Protein content of whole hearts from vehicle-treated adult BALB/c mice [1-343 of 4802]

Young adult BALB/c mice received only the vehicle Captisol, a cyclodextrin solubilizer used to formulate carfilzomib. After 1 h they were euthanized, perfused with PBS containing EDTA to clear blood, and their hearts were removed whole for proteome analysis. These animals are the untreated reference in a study of how proteasome inhibitors such as carfilzomib and bortezomib affect the heart.

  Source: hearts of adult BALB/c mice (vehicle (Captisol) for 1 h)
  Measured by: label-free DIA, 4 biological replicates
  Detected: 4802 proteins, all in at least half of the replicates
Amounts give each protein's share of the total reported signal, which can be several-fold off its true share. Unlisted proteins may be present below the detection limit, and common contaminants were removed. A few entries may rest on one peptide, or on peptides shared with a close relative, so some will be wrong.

rank	gene	share (ppm)	detected_in
1	Acta1	43000	4/4
2	Myl3	39000	4/4
3	Actc1	36000	4/4
4	Myh6	34000	4/4
5	Slc25a4	33000	4/4
6	Myl2	28000	4/4
7	Atp5f1a	23000	4/4
8	Atp5f1b	23000	4/4
9	Mb	21000	4/4
10	Fabp3	18000	4/4
11	Tpm1	13000	4/4
12	Ckm	11000	4/4
13	Mdh2	9800	4/4
14	Tnnt2	9600	4/4
15	Aco2	9500	4/4
16	COX2	9400	4/4
17	Atp2a2	9200	4/4
18	Gapdhrt	8900	4/4
19	Ckmt2	8300	4/4
20	Cox4i1	7900	4/4
21	Slc25a3	7400	4/4
22	Etfa	7300	4/4
23	Tnni3	7000	4/4
24	Acadl	6700	4/4
25	Mdh1	6500	4/4
26	Cox5b	6500	4/4
27	Atp5pb	6400	4/4
28	Atp5mf	6200	4/4
29	Hadha	6000	4/4
30	Atp5f1c	5500	4/4
31	Got2	5500	4/4
32	Acaa2	5400	4/4
33	Acadm	5300	4/4
34	Idh2	5100	4/4
35	Cs	5100	4/4
36	Cox5a	4700	4/4
37	Hadhb	4600	4/4
38	Atp5f1d	4500	4/4
39	Cycs	4500	4/4
40	Actn2	4400	4/4
41	Ldhb	4300	4/4
42	Eno3	4100	4/4
43	Mybpc3	4000	4/4
44	Cox6c	4000	4/4
45	Atp5pf	3900	4/4
46	Atp5pd	3800	4/4
47	Uqcrc1	3800	4/4
48	Tnnc1	3600	4/4
49	Atp5po	3600	4/4
50	Ldb3	3200	4/4
51	Pdhb	3100	4/4
52	Pdha1	3100	4/4
53	Ndufa4	3100	4/4
54	Uqcrfs1	3100	4/4
55	Uqcrc2	3000	4/4
56	Etfb	3000	4/4
57	Ndufs1	3000	4/4
58	Srl	2900	4/4
59	Ak1	2900	4/4
60	Aldoa	2900	4/4
61	H4c1	2800	4/4
62	Des	2700	4/4
63	Nnt	2700	4/4
64	Actb	2700	4/4
65	Vdac1	2500	4/4
66	Ndufs3	2400	4/4
67	Cox7a1	2400	4/4
68	H2bc14	2400	4/4
69	Slc25a5	2400	4/4
70	Eci1	2300	4/4
71	Fh	2300	4/4
72	Cox6b1	2300	4/4
73	Ndufa13	2300	4/4
74	Eef1a2	2200	4/4
75	H2ac20	2200	4/4
76	Got1	2200	4/4
77	Cyc1	2200	4/4
78	Sdhb	2000	4/4
79	Idh3a	2000	4/4
80	Ndufb10	2000	4/4
81	Cryab	2000	4/4
82	Vdac2	1900	4/4
83	Uqcrb	1900	4/4
84	Ndufb3	1900	4/4
85	Uqcrq	1900	4/4
86	Hspa8	1900	4/4
87	Pkm	1900	4/4
88	Acat1	1900	4/4
89	Mpc2	1900	4/4
90	Dlat	1900	4/4
91	Acadvl	1800	4/4
92	Ndufs2	1800	4/4
93	Casq2	1800	4/4
94	Ogdh	1700	4/4
95	Atp5me	1700	4/4
96	Oxct1	1700	4/4
97	Sdha	1700	4/4
98	Acsl1	1700	4/4
99	Prdx5	1600	4/4
100	Pgam2	1600	4/4
101	Macf1	1600	4/4
102	Ttn	1600	4/4
103	Atp1a1	1600	4/4
104	Atp5mg	1600	4/4
105	Prdx3	1600	4/4
106	Q8BPF4	1500	4/4
107	Tubb4a	1500	4/4
108	Sucla2	1500	4/4
109	Ndufa10	1500	4/4
110	Tpi1	1500	4/4
111	Echs1	1400	4/4
112	Ndufa8	1400	4/4
113	Dlst	1400	4/4
114	Etfdh	1400	4/4
115	Acads	1400	4/4
116	Ndufv1	1400	4/4
117	Fabp4	1400	4/4
118	Ndufv2	1300	4/4
119	Tubb5	1300	4/4
120	Idh3b	1300	4/4
121	Nipsnap2	1300	4/4
122	Pgk1	1300	4/4
123	Dld	1200	4/4
124	Ndufs8	1200	4/4
125	Decr1	1200	4/4
126	Myom2	1200	4/4
127	Ldha	1200	4/4
128	Cpt1b	1200	4/4
129	Ndufb5	1200	4/4
130	Slc25a11	1200	4/4
131	Hspa9	1100	4/4
132	Ndufs7	1100	4/4
133	Trim72	1100	4/4
134	Tufm	1100	4/4
135	H1-4	1100	3/4
136	Myh2	1100	4/4
137	Sod2	1100	4/4
138	Myoz2	1100	4/4
139	Pygm	1100	4/4
140	Crat	1100	4/4
141	Hspe1	1100	4/4
142	Acot13	1100	4/4
143	Bdh1	1100	4/4
144	Tuba4a	1000	4/4
145	Ndufa7	1000	4/4
146	Uqcr10	1000	4/4
147	Ndrg2	1000	4/4
148	Eno1	1000	4/4
149	Idh3g	980	4/4
150	Ech1	970	4/4
151	Hspd1	970	4/4
152	Pebp1	960	4/4
153	Ndufc2	950	4/4
154	Hsd17b10	940	4/4
155	Ndufb4	930	4/4
156	Ndufb8	910	4/4
157	Hk1	910	4/4
158	Ndufa9	900	4/4
159	Apoo	870	4/4
160	Pdlim5	860	4/4
161	Cd36	850	4/4
162	H1-2	840	4/4
163	Ndufb6	840	4/4
164	Akr1b1	820	4/4
165	Ndufa2	810	4/4
166	Atp1b1	800	4/4
167	Immt	790	4/4
168	Fxyd1	780	4/4
169	Csrp3	770	4/4
170	Myom1	740	4/4
171	Cisd1	730	4/4
172	Hsp90ab1	730	4/4
173	Ivd	730	4/4
174	Rps27a	720	4/4
175	Coro1a	710	4/4
176	Nme1	700	4/4
177	Gpi	700	4/4
178	Pfkm	680	4/4
179	Atp5mk	680	4/4
180	Vdac3	680	4/4
181	Uqcrh	680	4/4
182	Slc25a12	680	4/4
183	Cpt2	670	4/4
184	Phb1	670	4/4
185	Ppia	660	4/4
186	Acot2	660	4/4
187	Igf2r	660	4/4
188	Gstm2	650	4/4
189	Nme1nme2	650	4/4
190	Prdx2	640	4/4
191	Acss1	640	4/4
192	Obscn	630	4/4
193	Vim	630	4/4
194	Hspa5	630	4/4
195	Ndufs4	630	4/4
196	Crip2	610	4/4
197	Phb2	610	4/4
198	Ndufa3	590	4/4
199	Ndufb9	590	4/4
200	Gatd3	590	4/4
201	Ndufs5	590	4/4
202	Tuba1c	580	4/4
203	Hspb6	580	4/4
204	Suclg1	580	4/4
205	Dsp	580	4/4
206	Apoa1	570	4/4
207	Auh	570	4/4
208	Slc25a13	570	4/4
209	Naca	570	4/4
210	Ywhae	560	4/4
211	Coq9	560	4/4
212	Ndufa12	560	4/4
213	Prdx1	560	4/4
214	Ndufa6	550	4/4
215	Tf	540	4/4
216	Ephx2	530	4/4
217	Aldh6a1	520	4/4
218	Fkbp1a	520	4/4
219	Lgals1	510	4/4
220	Cavin1	510	4/4
221	Fhl2	500	4/4
222	Serpina3k	500	4/4
223	Hadh	500	4/4
224	Nme2	500	4/4
225	Pfn1	490	4/4
226	Hsp90b1	490	4/4
227	Vcl	490	4/4
228	S100a1	490	4/4
229	Gstm1	480	4/4
230	Cox6a2	470	4/4
231	Lama2	470	4/4
232	Scarf1	470	4/4
233	Prss3b	460	4/4
234	Sdhd	460	4/4
235	Aifm1	460	4/4
236	Tpm3	460	4/4
237	Pgm1	450	4/4
238	Sod1	450	4/4
239	H1-0	450	4/4
240	Dbi	450	4/4
241	Pmpcb	440	4/4
242	Mtatp8	440	4/4
243	Hexb	430	4/4
244	Ndufa5	430	4/4
245	Sptbn1	420	4/4
246	Acad12	420	4/4
247	Prdx6	410	4/4
248	Ndufb11	410	4/4
249	Slc25a20	410	4/4
250	Gsto1	390	4/4
251	Pccb	380	4/4
252	Coq8a	380	4/4
253	Actbl2	380	4/4
254	Acad10	370	4/4
255	Mtco1	360	4/4
256	Eef2	360	4/4
257	Nebl	360	4/4
258	Hspb1	360	4/4
259	Anxa6	360	4/4
260	Col6a2	350	4/4
261	Vwa8	350	4/4
262	Myo1c	350	4/4
263	Aldh2	340	4/4
264	Vcp	340	4/4
265	Lamc1	340	4/4
266	Ctsd	340	4/4
267	Mtnd1	330	4/4
268	Sorbs2	330	4/4
269	Ndufab1	330	4/4
270	Hibch	320	4/4
271	Col6a1	320	4/4
272	Mpc1	320	4/4
273	Gstp1	320	4/4
274	Ndufs6	320	4/4
275	Spr	320	4/4
276	C1qbp	310	4/4
277	Mccc1	310	4/4
278	Calm1	310	4/4
279	Tgm2	310	4/4
280	Hhatl	310	4/4
281	Mtfp1	310	4/4
282	Cltc	300	4/4
283	Selenbp1	300	4/4
284	Pfkp	300	4/4
285	Dmd	300	3/4
286	Utrn	300	3/4
287	Niban1	300	4/4
288	Park7	300	4/4
289	Samm50	300	4/4
290	Erc1	290	4/4
291	Dhrs4	290	4/4
292	Ndufb1	290	4/4
293	Adprhl1	290	4/4
294	Cdh2	290	4/4
295	Cav3	290	4/4
296	Anxa5	290	4/4
297	H1-5	280	4/4
298	Eno2	280	4/4
299	Pdhx	280	4/4
300	Acta2	280	4/4
301	Flnc	280	4/4
302	Apobec2	280	4/4
303	Apool	270	4/4
304	Hibadh	270	4/4
305	Adipoq	270	4/4
306	Tmed7	270	4/4
307	Rmdn1	270	4/4
308	Rrn3	260	4/4
309	Prdx4	260	4/4
310	Serpina1a	260	4/4
311	Lamb1	260	4/4
312	Gsta4	260	4/4
313	Bcat2	250	4/4
314	Ahnak	250	4/4
315	Asph	250	4/4
316	Hdlbp	250	4/4
317	Nceh1	250	4/4
318	Cfl2	240	4/4
319	Myh10	240	4/4
320	Gdi2	240	4/4
321	Maob	240	4/4
322	Jup	240	4/4
323	Rps3	240	4/4
324	Mgst3	240	4/4
325	Plec	240	4/4
326	Rpsa	240	4/4
327	Aldh4a1	240	4/4
328	Mylk	240	4/4
329	Capza2	240	4/4
330	Bag3	240	4/4
331	Pgam1	240	4/4
332	Nid1	240	4/4
333	Ehd4	240	4/4
334	Capzb	240	4/4
335	Pkp2	230	4/4
336	Tmod1	230	4/4
337	Scp2	230	4/4
338	Echdc2	230	4/4
339	Ak3	230	4/4
340	Fahd1	230	4/4
341	Mug1	230	3/4
342	Ryr2	230	4/4
343	Ndufb7	230	4/4

Sarcomere components (cardiac myosin heavy chain Myh6, ventricular light chains Myl2 and Myl3, cardiac troponins, Actn2, Mybpc3) and mitochondrial energy metabolism (ATP synthase, cytochrome c oxidase, fatty acid beta-oxidation enzymes, the creatine kinase shuttle) dominate the most abundant proteins, as expected for a highly oxidative, contractile tissue. Skeletal alpha-actin Acta1 ranks at the top, but it shares most of its peptides with cardiac actin Actc1, so the split between the two is uncertain.